== Sus scrofa NOC2L, Nucleolar complex protein 2 homolog ==

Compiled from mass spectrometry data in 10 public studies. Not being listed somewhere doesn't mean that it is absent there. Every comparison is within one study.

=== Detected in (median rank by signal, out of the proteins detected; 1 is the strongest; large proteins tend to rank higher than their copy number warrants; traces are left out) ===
heart left ventricle — no. 1200 of 3500 (1 study)
anterior pituitary cells — no. 2100 of 6400 (1 study)
pancreatic ductal organoids — no. 2700 of 8300 (1 study)
cecum — no. 1800 of 3500 (1 study)
IPEC-J2 cells (Sus scrofa with Salmonella enterica) — no. 1400 of 2100 (1 study)
endometrium — no. 2600 of 5100 (1 study)
granulosa cells — no. 2100 of 3100 (1 study)
pancreas — no. 3700 of 6500 (2 studies, 2800 to 4600)
liver — no. 3800 of 5600 (1 study)